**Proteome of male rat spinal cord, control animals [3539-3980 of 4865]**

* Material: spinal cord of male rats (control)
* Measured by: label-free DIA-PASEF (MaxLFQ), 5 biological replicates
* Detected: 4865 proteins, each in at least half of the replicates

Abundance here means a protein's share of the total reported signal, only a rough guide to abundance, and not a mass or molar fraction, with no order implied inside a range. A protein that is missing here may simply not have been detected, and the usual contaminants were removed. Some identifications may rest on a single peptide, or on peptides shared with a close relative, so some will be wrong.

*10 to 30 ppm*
Gene	Accession	Protein name
Aadat	Q64602	Kynurenine/alpha-aminoadipate aminotransferase, mitochondrial
Aagab	Q9R0Z7	Alpha- and gamma-adaptin-binding protein p34
Aasdhppt	B2RYJ4	L-aminoadipate-semialdehyde dehydrogenase-phosphopantetheinyl transferase
Abca3	A0A0G2K1Q8	Phospholipid-transporting ATPase ABCA3
Abcd1	D3ZHR2	ATP-binding cassette sub-family D member 1
Abcg4	D3ZCM3	ATP-binding cassette subfamily G member 4
Abtb2	O08764	Ankyrin repeat and BTB/POZ domain-containing protein 2
Ace	P47820	Angiotensin-converting enzyme
Adap2	Q9JK15	Arf-GAP with dual PH domain-containing protein 2
Adcyap1	P13589	Pituitary adenylate cyclase-activating polypeptide
Adgrg2	Q8CJ11	Adhesion G-protein coupled receptor G2
Agtrap	Q642A2	Type-1 angiotensin II receptor-associated protein
Akap6	Q9WVC7	A-kinase anchor protein 6
Akap8	Q63014	A-kinase anchor protein 8
Akr7a3	P38918	Aldo-keto reductase family 7 member A3
Aldh3b1	Q5XI42	Aldehyde dehydrogenase family 3 member B1
Alg10b	O88788	Dol-P-Glc:Glc(2)Man(9)GlcNAc(2)-PP-Dol alpha-1,2-glucosyltransferase
Alkbh3	Q5XIC8	Alpha-ketoglutarate-dependent dioxygenase alkB homolog 3
Antxr1	Q0PMD2	Anthrax toxin receptor 1
Apoh	P26644	Beta-2-glycoprotein 1
Arhgef37	A1IGU3	Rho guanine nucleotide exchange factor 37
Arl6ip4	Q4V8I5	ADP-ribosylation factor-like protein 6-interacting protein 4
Arrdc1	B0BNL6	Arrestin domain-containing protein 1
Asic4	Q9JHS6	Acid-sensing ion channel 4
Atp7a	P70705	Copper-transporting ATPase 1
Azi2	Q4KMA0	5-azacytidine-induced protein 2
Bcar3	D3ZAZ5	Breast cancer anti-estrogen resistance protein 3 homolog
Bet1	Q62896	BET1 homolog
Bfar	Q5PQN2	Bifunctional apoptosis regulator
Bid	Q9JLT6	BH3-interacting domain death agonist
Bmpr1a	Q78EA7	Bone morphogenetic protein receptor type-1A
Borcs6	Q66H43	BLOC-1-related complex subunit 6
Brix1	Q4QQT6	Ribosome biogenesis protein BRX1 homolog
Bspry	Q6P6S3	B box and SPRY domain-containing protein
Bst2	Q811A2	Bone marrow stromal antigen 2
Btbd9	Q5PQR3	BTB/POZ domain-containing protein 9
Ca8	Q5PPN4	Carbonic anhydrase-related protein
Cabp1	O88751	Calcium-binding protein 1
Cacna1c	P22002	Voltage-dependent L-type calcium channel subunit alpha-1C
Cacul1	Q5XI53	CDK2-associated and cullin domain-containing protein 1
Cant1	Q8K4Y7	Soluble calcium-activated nucleotidase 1
Capn8	Q78EJ9	Calpain-8
Casp6	O35397	Caspase-6
Cavin3	Q9Z1H9	Caveolae-associated protein 3
Cbln2	P98087	Cerebellin-2
Cdc42ep2	Q5PQP4	Cdc42 effector protein 2
Cdh20	Q5DWV1	Cadherin-20
Cdh4	Q63149	Cadherin-4
Cdk11b	P46892	Cyclin-dependent kinase 11B
Cdk5rap1	Q9JLH6	Mitochondrial tRNA methylthiotransferase CDK5RAP1
Celsr3	O88278	Cadherin EGF LAG seven-pass G-type receptor 3
Cep104	D3Z8X7	Centrosomal protein of 104 kDa
Cep43	Q4V7C1	Centrosomal protein 43
Cfap20	Q499T7	Cilia- and flagella-associated protein 20
Chn2	Q03070	Beta-chimaerin
Chrna4	P09483	Neuronal acetylcholine receptor subunit alpha-4
Cib1	Q9R010	Calcium and integrin-binding protein 1
Cldn5	Q9JKD6	Claudin-5
Cmtr1	Q5U2Z5	Cap-specific mRNA (nucleoside-2'-O-)-methyltransferase 1
Cnot11	B0BNA9	CCR4-NOT transcription complex subunit 11
Cntn3/Cntn4	Q62682	Contactin-3
Cox4i2	Q91Y94	Cytochrome c oxidase subunit 4 isoform 2, mitochondrial
Crnkl1	P63155	Crooked neck-like protein 1
Crot	P11466	Peroxisomal carnitine O-octanoyltransferase
Cry2	Q923I8	Cryptochrome-2
Crybb1	P02523	Beta-crystallin B1
Ctcf	Q9R1D1	Transcriptional repressor CTCF
Ctdnep1	Q3B7T6	CTD nuclear envelope phosphatase 1
Cth	P18757	Cystathionine gamma-lyase
Ctsc	P80067	Dipeptidyl peptidase 1
Cyb5d2	Q6AY62	Neuferricin
Cyb5r2	Q6AY12	NADH-cytochrome b5 reductase 2
Cyp2d10/Cyp2d26/Cyp2d3/…	P12939	Cytochrome P450 2D10
Cyth3	P97696	Cytohesin-3
Dab2	O88797	Disabled homolog 2
Dbh	Q05754	Dopamine beta-hydroxylase
Dcc	Q63155	Netrin receptor DCC
Dchs1	D4ACX8	Protocadherin-16
Dgkz	O08560	Diacylglycerol kinase zeta
Dmac2	Q5I0I4	Distal membrane-arm assembly complex protein 2
Dnah7	Q63170	Dynein axonemal heavy chain 7
Dnmt1	Q9Z330	DNA (cytosine-5)-methyltransferase 1
Dnmt3a	Q1LZ53	DNA (cytosine-5)-methyltransferase 3A
Efna5	P97605	Ephrin-A5
Eloa	Q63187	Elongin-A
Elovl2	D4A612	Very long chain fatty acid elongase 2
Elp6	B2RYG8	Elongator complex protein 6
Entpd6	Q9ER31	Ectonucleoside triphosphate diphosphohydrolase 6
Eogt	Q5NDL0	EGF domain-specific O-linked N-acetylglucosamine transferase
Ephb6	P0C0K7	Ephrin type-B receptor 6
Epn3	Q4V882	Epsin-3
Erbb2/Erbb4	P06494	Receptor tyrosine-protein kinase erbB-2
F8a1	M0RDU0	40-kDa huntingtin-associated protein
Fam81a	D4A7T8	Protein FAM81A
Faxc	D3ZAT9	Failed axon connections homolog
Fbxl15	D4ABB4	F-box/LRR-repeat protein 15
Fem1a	Q4V890	Protein fem-1 homolog A
Fgd4	O88387	FYVE, RhoGEF and PH domain-containing protein 4
Fkbp9	Q66H94	Peptidyl-prolyl cis-trans isomerase FKBP9
Fundc1	Q5BJS4	FUN14 domain-containing protein 1
Gab2	Q9EQH1	GRB2-associated-binding protein 2
Galnt11	Q6P6V1	Polypeptide N-acetylgalactosaminyltransferase 11
Ggt5	Q9QWE9	Glutathione hydrolase 5 proenzyme
Git2	Q66H91	ARF GTPase-activating protein GIT2
Glra2	P22771	Glycine receptor subunit alpha-2
Glyctk	Q0VGK3	Glycerate kinase
Gnb3	P52287	Guanine nucleotide-binding protein G(I)/G(S)/G(T) subunit beta-3
Gne	O35826	Bifunctional UDP-N-acetylglucosamine 2-epimerase/N-acetylmannosamine kinase
Gorab	B1H222	RAB6-interacting golgin
Gpn3	Q6R518	GPN-loop GTPase 3
Gramd1a	Q3KR56	Protein Aster-A
Grik3	P42264	Glutamate receptor ionotropic, kainate 3
Grk3	P26819	G protein-coupled receptor kinase 3
Grm8	P70579	Metabotropic glutamate receptor 8
Grn	P23785	Progranulin
Gskip	Q5PPI3	GSK3B-interacting protein
Gstm4	Q5BK56	Glutathione S-transferase Mu 4
Gtf2f2	Q01750	General transcription factor IIF subunit 2
Hck	P50545	Tyrosine-protein kinase HCK
Hcn3	Q9JKA8	Potassium/sodium hyperpolarization-activated cyclic nucleotide-gated channel 3
Hdac3	Q6P6W3	Histone deacetylase 3
Hdac8	B1WC68	Histone deacetylase 8
Heph	Q920H8	Hephaestin
Hexim1	Q5M9G1	Protein HEXIM1
Hivep2	Q00900	Human immunodeficiency virus type I enhancer-binding protein 2 homolog
Hmgcll1	D4A5C3	3-hydroxy-3-methylglutaryl-CoA lyase, cytoplasmic
Hnmt	Q01984	Histamine N-methyltransferase
Homer2	O88801	Homer protein homolog 2
Hp	P06866	Haptoglobin
Hps6	Q7M733	BLOC-2 complex member HPS6
Hspbap1	Q5BKC6	HSPB1-associated protein 1
Igfbp5	P24594	Insulin-like growth factor-binding protein 5
Igh-1a	P20761	Ig gamma-2B chain C region
Ikbip	Q5EAJ6	Inhibitor of nuclear factor kappa-B kinase-interacting protein
Ikbkg	Q6TMG5	NF-kappa-B essential modulator
Impdh1	D3ZLZ7	Inosine-5'-monophosphate dehydrogenase 1
Inpp5d	P97573	Phosphatidylinositol 3,4,5-trisphosphate 5-phosphatase 1
Ints11	Q3MHC2	Integrator complex subunit 11
Ipcef1	Q80VL0	Interactor protein for cytohesin exchange factors 1
Ipo13	Q9JM04	Importin-13
Isy1	Q6AYB3	Pre-mRNA-splicing factor ISY1 homolog
Itgb3	Q8R2H2	Integrin beta-3
Itpka/Itpkb	P17105	Inositol-trisphosphate 3-kinase A
Jpt2	Q5BK20	Jupiter microtubule associated homolog 2
Kat7	Q810T5	Histone acetyltransferase KAT7
Kat8	Q5XI06	Histone acetyltransferase KAT8
Kcna4	P15385	Potassium voltage-gated channel subfamily A member 4
Kcnc2	P22462	Voltage-gated potassium channel KCNC2
Kcnc4	Q63734	Voltage-gated potassium channel KCNC4
Kcnh7	O54852	Voltage-gated inwardly rectifying potassium channel KCNH7
Kcnip3	Q9JM47	Calsenilin
Kcnj11	P70673	ATP-sensitive inward rectifier potassium channel 11
Kcnj5/Kcnj6	P48548	G protein-activated inward rectifier potassium channel 4
Kcnk10	Q9JIS4	Potassium channel subfamily K member 10
Kcnt2	Q6UVM4	Potassium channel subfamily T member 2
Kctd10	Q7TPL3	BTB/POZ domain-containing adapter for CUL3-mediated RhoA degradation protein 3
Kif1c	O35787	Kinesin-like protein KIF1C
Kpna5	Q56R16	Importin subunit alpha-6
Leo1	Q641X2	RNA polymerase-associated protein LEO1
Leprotl1	Q6PDU4	Leptin receptor overlapping transcript-like 1
Lgals9	P97840	Galectin-9
Lgmn	Q9R0J8	Legumain
Lifr	O70535	Leukemia inhibitory factor receptor
Limd1	B5DEH0	LIM domain-containing protein 1
Lipa	Q64194	Lysosomal acid lipase/cholesteryl ester hydrolase
Lmod1	A0A0G2K0D3	Leiomodin-1
Lpcat1	Q1HAQ0	Lysophosphatidylcholine acyltransferase 1
Lrfn5	D4A1J9	Leucine-rich repeat and fibronectin type-III domain-containing protein 5
Lrrc73	Q587K4	Leucine-rich repeat-containing protein 73
Lsg1	Q5BJT6	Large subunit GTPase 1 homolog
Ltbp2	O35806	Latent-transforming growth factor beta-binding protein 2
Lum	P51886	Lumican
Lzts3	Q8K1Q4	Leucine zipper putative tumor suppressor 3
Man1b1	B2GUY0	Endoplasmic reticulum mannosyl-oligosaccharide 1,2-alpha-mannosidase
Manea	Q5GF25	Glycoprotein endo-alpha-1,2-mannosidase
Map2k5	Q62862	Dual specificity mitogen-activated protein kinase kinase 5
Map3k10	D3ZG83	Mitogen-activated protein kinase kinase kinase 10
Map3k7	P0C8E4	Mitogen-activated protein kinase kinase kinase 7
Mapk14	P70618	Mitogen-activated protein kinase 14
Mapkapk3	Q66H84	MAP kinase-activated protein kinase 3
Mblac1	Q6AYD1	Metallo-beta-lactamase domain-containing protein 1
Mbnl2	F2Z3T4	Muscleblind-like protein 2
Mcmbp	B1H268	Mini-chromosome maintenance complex-binding protein
Mea1	Q5FVH7	Male-enhanced antigen 1
Med20	Q5XIE9	Mediator of RNA polymerase II transcription subunit 20
Mfge8	P70490	Lactadherin
Minpp1	O35217	Multiple inositol polyphosphate phosphatase 1
Mocs2	Q6AY59	Molybdopterin synthase catalytic subunit
Morf4l1	Q6AYU1	Mortality factor 4-like protein 1
Morn4	Q5BJS9	MORN repeat-containing protein 4
Mpzl1	Q6AYT8	Myelin protein zero-like protein 1
Mterf2	Q5XIE2	Transcription termination factor 2, mitochondrial
Mthfd2l	D3ZUA0	Bifunctional methylenetetrahydrofolate dehydrogenase/cyclohydrolase 2, mitochondrial
Mtrr	Q498R1	Methionine synthase reductase
Mturn	Q5XI20	Maturin
Mxra8	Q5XI43	Matrix remodeling-associated protein 8
Naaa	Q5KTC7	N-acylethanolamine-hydrolyzing acid amidase
Nacc2	Q562B4	Nucleus accumbens-associated protein 2
Nadsyn1	Q812E8	Glutamine-dependent NAD(+) synthetase
Nanp	Q5M969	N-acylneuraminate-9-phosphatase
Nat8f1	Q9QXT4	N-acetyltransferase 8F1
Nat8f2	P85118	N-acetyltransferase family 8 member 2
Ncf1	F1M707	Neutrophil cytosolic factor 1
Nell2	Q62918	Protein kinase C-binding protein NELL2
Nfat5	D3ZGB1	Nuclear factor of activated T-cells 5
Nfkb1	Q63369	Nuclear factor NF-kappa-B p105 subunit
Nfyb	P63140	Nuclear transcription factor Y subunit beta
Nfyc	Q62725	Nuclear transcription factor Y subunit gamma
Nop16	Q1RP77	Nucleolar protein 16
Npy1r	P21555	Neuropeptide Y receptor type 1
Nr2f2	O09018	COUP transcription factor 2
Nr3c1	P06536	Glucocorticoid receptor
Nrm	Q6MG14	Nurim
Nrp2	O35276	Neuropilin-2
Nsmf	Q9EPI6	NMDA receptor synaptonuclear signaling and neuronal migration factor
Ntmt1	Q5BJX0	N-terminal Xaa-Pro-Lys N-methyltransferase 1
Ocln	Q6P6T5	Occludin
Otof	Q9ERC5	Otoferlin
P2rx5	P51578	P2X purinoceptor 5
P2ry1	P49651	P2Y purinoceptor 1
Pag1	Q9JM80	Phosphoprotein associated with glycosphingolipid-enriched microdomains 1
Panx2	P60571	Pannexin-2
Patl1	B5DF93	Protein PAT1 homolog 1
Pcdha4	Q767I8	Protocadherin alpha-4
Pcsk6	Q63415	Proprotein convertase subtilisin/kexin type 6
Pde4dip	Q9WUJ3	Myomegalin
Pde9a	Q8QZV1	High affinity cGMP-specific 3',5'-cyclic phosphodiesterase 9A
Pdia5	Q5I0H9	Protein disulfide-isomerase A5
Pex12	O88177	Peroxisome assembly protein 12
Pex13	D4A2Y9	Peroxisomal membrane protein PEX13
Pgap4	Q5EB73	GPI-N-acetylgalactosamine transferase PGAP4
Phospho2	Q66HC4	Pyridoxal phosphate phosphatase PHOSPHO2
Pik3r2	Q63788	Phosphatidylinositol 3-kinase regulatory subunit beta
Plaat3	P53817	Phospholipase A and acyltransferase 3
Pld2	P70498	Phospholipase D2
Pno1	Q6VBQ8	RNA-binding protein PNO1
Pnpla7	Q5BK26	Patatin-like phospholipase domain-containing protein 7
Polb	P06766	DNA polymerase beta
Polr2g	P62489	DNA-directed RNA polymerase II subunit RPB7
Ppp2r2c	P97888	Serine/threonine-protein phosphatase 2A 55 kDa regulatory subunit B gamma isoform
Ppt2	O70489	Lysosomal thioesterase PPT2
Prkab1	P80386	5'-AMP-activated protein kinase subunit beta-1
Prkn	Q9JK66	E3 ubiquitin-protein ligase parkin
Prorp	B5DF07	Mitochondrial ribonuclease P catalytic subunit
Psd	Q9ESQ7	PH and SEC7 domain-containing protein 1
Ptgr1	P97584	Prostaglandin reductase 1
Ptpn2	P35233	Tyrosine-protein phosphatase non-receptor type 2
Ptprc	P04157	Receptor-type tyrosine-protein phosphatase C
Pts	P27213	6-pyruvoyl tetrahydrobiopterin synthase
Pxmp2	Q07066	Peroxisomal membrane protein 2
Rab11fip1	Q3B7T9	Rab11 family-interacting protein 1
Rab26	P51156	Ras-related protein Rab-26
Rab29	Q63481	Ras-related protein Rab-7L1
Rabac1	O35394	Prenylated Rab acceptor protein 1
Ralgapa2	P86411	Ral GTPase-activating protein subunit alpha-2
Rasa2	Q63713	Ras GTPase-activating protein 2
Rassf2	Q3B7D5	Ras association domain-containing protein 2
Rbm34	Q5M9F1	RNA-binding protein 34
Rbm42	Q6AXT7	RNA-binding protein 42
Rbm45	Q8CFD1	RNA-binding protein 45
Rbp1	P02696	Retinol-binding protein 1
Recql	Q6AYJ1	ATP-dependent DNA helicase Q1
Reep6	Q5XI60	Receptor expression-enhancing protein 6
Rere	Q62901	Arginine-glutamic acid dipeptide repeats protein
Rgs19	O70521	Regulator of G-protein signaling 19
Rhoq	Q9JJL4	Rho-related GTP-binding protein RhoQ
Ric8b	Q80ZG0	Chaperone Ric-8B
Rlc-a	P13832	Myosin regulatory light chain RLC-A
Rnf130	Q6Y290	E3 ubiquitin-protein ligase RNF130
Rrm2	Q4KLN6	Ribonucleoside-diphosphate reductase subunit M2
Rtn4r	Q99M75	Reticulon-4 receptor
S100a11	Q6B345	Protein S100-A11
Samd14	Q5BJU3	Sterile alpha motif domain-containing protein 14
Samd4a	B5DF21	Protein Smaug homolog 1
Sanbr	A1A5R8	SANT and BTB domain regulator of class switch recombination
Scap	A2RRU4	Sterol regulatory element-binding protein cleavage-activating protein
Sdc2	P34900	Syndecan-2
Sec22a	Q642F4	Vesicle-trafficking protein SEC22a
Septin12	Q4V8G5	Septin-12
Serpini1	Q9JLD2	Neuroserpin
Sgk2	Q8R4U9	Serine/threonine-protein kinase Sgk2
Sgpp1	Q99P55	Sphingosine-1-phosphate phosphatase 1
Sgsm3	Q6P6R7	Small G protein signaling modulator 3
Sharpin	Q9EQL9	Sharpin
Shc1/Shc3	Q5M824	SHC-transforming protein 1
Shkbp1	P0C5J9	SH3KBP1-binding protein 1
Slc18a2	Q01827	Synaptic vesicular amine transporter
Slc1a1	P51907	Excitatory amino acid transporter 3
Slc1a5	D3ZJ25	Neutral amino acid transporter B(0)
Slc22a5	O70594	Organic cation/carnitine transporter 2
Slc24a3	Q9EPQ0	Sodium/potassium/calcium exchanger 3
Slc25a16	P16261	Solute carrier family 25 member 16
Slc29a3	Q80WK7	Equilibrative nucleoside transporter 3
Slc35a3	Q6AXR5	UDP-N-acetylglucosamine transporter
Slc35f6	Q5RKH7	Solute carrier family 35 member F6
Slc66a2	Q5M880	Solute carrier family 66 member 2
Slc6a8	P28570	Sodium- and chloride-dependent creatine transporter 1
Slc7a2	B5D5N9	Cationic amino acid transporter 2
Slc9a8	Q4L208	Sodium/hydrogen exchanger 8
Slco1c1	Q9EPZ7	Solute carrier organic anion transporter family member 1C1
Slit1	O88279	Slit homolog 1 protein
Slu7	Q80ZG5	Pre-mRNA-splicing factor SLU7
Smad5	Q9R1V3	Mothers against decapentaplegic homolog 5
Smim20	C0HLM6	Small integral membrane protein 20
Smndc1	Q4QQU6	Survival of motor neuron-related-splicing factor 30
Snupn	Q68FP5	Snurportin-1
Snx24	Q5U2S5	Sorting nexin-24
Sorbs1	P84109	Sorbin and SH3 domain-containing protein 1
Spats2l	Q5U2T3	SPATS2-like protein
Sppl2b	Q5PQL3	Signal peptide peptidase-like 2B
Srd5a3	Q5RJM1	Polyprenal reductase
Srebf2	Q3T1I5	Sterol regulatory element-binding protein 2
Srek1	Q9JKL7	Splicing regulatory glutamine/lysine-rich protein 1
Ssbp3	Q9R050	Single-stranded DNA-binding protein 3
St3gal4	P61131	CMP-N-acetylneuraminate-beta-galactosamide-alpha-2,3-sialyltransferase 4
St3gal5	Q68G12	Lactosylceramide alpha-2,3-sialyltransferase
St8sia5	Q6ZXC8	Alpha-2,8-sialyltransferase 8E
Stbd1	Q5FVN1	Starch-binding domain-containing protein 1
Stk10	E9PTG8	Serine/threonine-protein kinase 10
Syt9	Q925C0	Synaptotagmin-9
Tacr1	P14600	Substance-P receptor
Taf6	Q63801	Transcription initiation factor TFIID subunit 6
Taok3	Q53UA7	Serine/threonine-protein kinase TAO3
Tap1	P36370	Antigen peptide transporter 1
Tap2	P36372	Antigen peptide transporter 2
Tarbp2	Q3SWU0	RISC-loading complex subunit TARBP2
Tcaim	P0DKR2	T-cell activation inhibitor, mitochondrial
Tcf25	A0A8I6ASZ5	Ribosome quality control complex subunit TCF25
Tcn2	Q9R0D6	Transcobalamin-2
Tdrd3	Q66HC1	Tudor domain-containing protein 3
Terf2ip	Q5EAN7	Telomeric repeat-binding factor 2-interacting protein 1
Tgfbr1	P80204	TGF-beta receptor type-1
Timm10b	Q9R1B1	Mitochondrial import inner membrane translocase subunit Tim10 B
Tlcd1	Q5U2T1	TLC domain-containing protein 1
Tle5	P63003	TLE family member 5
Tm9sf1	Q66HF2	Transmembrane 9 superfamily member 1
Tmed3	Q6AY25	Transmembrane emp24 domain-containing protein 3
Tmem135	Q5U4F4	Transmembrane protein 135
Tmem177	Q4KM93	Transmembrane protein 177
Tmem192	Q5U1Y0	Transmembrane protein 192
Tmem209	Q68FR5	Transmembrane protein 209
Tmem231	Q5FVM1	Transmembrane protein 231
Tmem38b	Q68FV1	Trimeric intracellular cation channel type B
Tor1a	Q68G38	Torsin-1A
Tpgs2	Q6AXS8	Tubulin polyglutamylase complex subunit 2
Traf6	B5DF45	TNF receptor-associated factor 6
Trpm4	Q9ESQ5	Transient receptor potential cation channel subfamily M member 4
Ttc9c	Q6P5P3	Tetratricopeptide repeat protein 9C
Tti2	Q66H56	TELO2-interacting protein 2
Ugt1a1/Ugt1a2/Ugt1a3/…	Q64550	UDP-glucuronosyltransferase 1A1
Unc119	Q62885	Protein unc-119 homolog A
Usf2	Q63665	Upstream stimulatory factor 2
Utp15	A2RRU3	U3 small nucleolar RNA-associated protein 15 homolog
Vamp5	Q9Z2J5	Vesicle-associated membrane protein 5
Vangl2	P84889	Vang-like protein 2
Vhl	Q64259	von Hippel-Lindau disease tumor suppressor
Wdr12	P61480	Ribosome biogenesis protein WDR12
Xdh	P22985	Xanthine dehydrogenase/oxidase
Xrcc1	Q9ESZ0	DNA repair protein XRCC1
Yap1	Q2EJA0	Transcriptional coactivator YAP1
Yrdc	Q499R4	Threonylcarbamoyl-AMP synthase
Zc3hav1	Q8K3Y6	Zinc finger CCCH-type antiviral protein 1
Zfand5	B5DF11	AN1-type zinc finger protein 5
Zfp37	O88553	Zinc finger protein 37
Zhx1	Q8R515	Zinc fingers and homeoboxes protein 1
Zmat3	O08781	Zinc finger matrin-type protein 3
Znf148	Q62806	Zinc finger protein 148
Znf22	Q9ERU2	Zinc finger protein 22
Znf365	Q5PQS2	Protein ZNF365

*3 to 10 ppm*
Gene	Accession	Protein
Abcc8	Q09429	ATP-binding cassette sub-family C member 8
Alkbh5	D3ZKD3	RNA demethylase ALKBH5
Asic2	Q62962	Acid-sensing ion channel 2
B9d1	P0C5J2	B9 domain-containing protein 1
Bcl2	P49950	Apoptosis regulator Bcl-2
Bloc1s2	Q32WR5	Biogenesis of lysosome-related organelles complex-1 subunit 2
C1qtnf5	Q5FVH0	Complement C1q tumor necrosis factor-related protein 5
C4	P08649	Complement C4
Capn6	O88501	Calpain-6
Cav2	Q2IBC5	Caveolin-2
Chac2	Q641Z5	Putative glutathione-specific gamma-glutamylcyclotransferase 2
Chd6/Chd8	D3ZA12	Chromodomain-helicase-DNA-binding protein 6
Clip4	Q66HD5	CAP-Gly domain-containing linker protein 4
Coq4	Q4FZU1	Ubiquinone biosynthesis protein COQ4 homolog, mitochondrial
Cyp4f1	P33274	Cytochrome P450 4F1
Desi1	Q4KM30	Desumoylating isopeptidase 1
Dohh	Q5PPJ4	Deoxyhypusine hydroxylase
Fam110b	Q5BJX5	Protein FAM110B
Fuca2	Q6AYS4	Plasma alpha-L-fucosidase
Galnt13	Q6UE39	Polypeptide N-acetylgalactosaminyltransferase 13
Gas6	Q63772	Growth arrest-specific protein 6
Ggt1	P07314	Glutathione hydrolase 1 proenzyme
Grwd1	Q5XI13	Glutamate-rich WD repeat-containing protein 1
Gtf2b	P62916	Transcription initiation factor IIB
Ift70b	B2RYD6	Intraflagellar transport protein 70B
Inpp4b	Q9QWG5	Type II inositol 3,4-bisphosphate 4-phosphatase
Jtb	O88823	Protein JTB
Kcnb1	P15387	Potassium voltage-gated channel subfamily B member 1
Kirrel1	Q6X936	Kin of IRRE-like protein 1
Klhdc2	Q3KRE6	Kelch domain-containing protein 2
Lgals8	Q62665	Galectin-8
Lrfn3	B0BNK7	Leucine-rich repeat and fibronectin type-III domain-containing protein 3
Lrrtm4	B4F7C5	Leucine-rich repeat transmembrane neuronal protein 4
Mcrip1	B0BN72	Mapk-regulated corepressor-interacting protein 1
Morf4l2	Q6QI89	Mortality factor 4-like protein 2
Myl9	Q64122	Myosin regulatory light polypeptide 9
Neu3	Q99PW5	Sialidase-3
Olig1	Q9WUQ3	Oligodendrocyte transcription factor 1
Orai1	Q5M848	Calcium release-activated calcium channel protein 1
Palmd	Q4KM62	Palmdelphin
Pdlim7	Q9Z1Z9	PDZ and LIM domain protein 7
Pfkfb4	P25114	6-phosphofructo-2-kinase/fructose-2,6-bisphosphatase 4
Pgpep1	Q76IC5	Pyroglutamyl-peptidase 1
Pla2g15	Q675A5	Lysosomal phospholipase A and acyltransferase
Pomgnt1	Q5XIN7	Protein O-linked-mannose beta-1,2-N-acetylglucosaminyltransferase 1
Pomt1	Q99PR0	Protein O-mannosyl-transferase 1
Prkcz	P09217	Protein kinase C zeta type
Rab3ip	Q62739	Rab-3A-interacting protein
Rapgef5	P83900	Rap guanine nucleotide exchange factor 5
Rassf5	O35141	Ras association domain-containing protein 5
Rgn	Q03336	Regucalcin
Rmdn2	Q498D5	Regulator of microtubule dynamics protein 2
Rtf2	Q3T1J8	Replication termination factor 2
Rtn2	Q6WN19	Reticulon-2
Sike1	Q5FWT9	Suppressor of IKBKE 1
SLC16A2	Q8K1P8	Monocarboxylate transporter 8
Slc1a6	O35921	Excitatory amino acid transporter 4
Slc25a34	Q5XIF9	Solute carrier family 25 member 34
Slc6a20	Q64093	Sodium- and chloride-dependent transporter XTRP3
Slc7a8	Q9WVR6	Large neutral amino acids transporter small subunit 2
Spin1	Q4V8J7	Spindlin-1
Steap4	Q4V8K1	Metalloreductase STEAP4
Stn1	Q6AYD2	CST complex subunit STN1
Tep1	O08653	Telomerase protein component 1
Tgfbr2	P38438	TGF-beta receptor type-2
Tmem168	Q5PQM0	Transmembrane protein 168
Tprkb	Q5PQR8	EKC/KEOPS complex subunit Tprkb
Tpst1	Q3KR92	Protein-tyrosine sulfotransferase 1
Trim35	Q5RKG6	E3 ubiquitin-protein ligase TRIM35
Utp25	Q5M9G7	U3 small nucleolar RNA-associated protein 25 homolog
Vwf	Q62935	von Willebrand factor
Wdr70	Q5EB92	WD repeat-containing protein 70
Zfyve26	D4A8G9	Zinc finger FYVE domain-containing protein 26